# Schizosaccharomyces pombe frs1 (Phenylalanine--tRNA ligase beta subunit)

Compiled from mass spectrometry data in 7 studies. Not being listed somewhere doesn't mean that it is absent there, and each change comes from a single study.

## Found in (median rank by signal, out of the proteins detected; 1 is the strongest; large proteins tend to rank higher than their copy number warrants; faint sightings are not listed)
- cultured cells | no. 350 of 1800 (4 studies, 170 to 440)

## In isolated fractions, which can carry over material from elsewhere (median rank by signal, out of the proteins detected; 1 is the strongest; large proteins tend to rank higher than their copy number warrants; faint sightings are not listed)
- cultured cells, culture medium | no. 440 of 2800 (1 study)

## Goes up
- phosphate starvation for 12 h vs phosphate-replete medium — culture medium of Schizosaccharomyces pombe cells grown in defined synthetic medium for 12 h — 2-fold (n=3)

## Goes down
- phosphate-free medium for 24 h vs before starvation — Schizosaccharomyces pombe whole-cell lysates — 1.3-fold

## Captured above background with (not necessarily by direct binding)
- Epe1-GFP pull-down vs untagged control — anti-GFP pull-downs from Schizosaccharomyces pombe cells — 2.8-fold (n=3)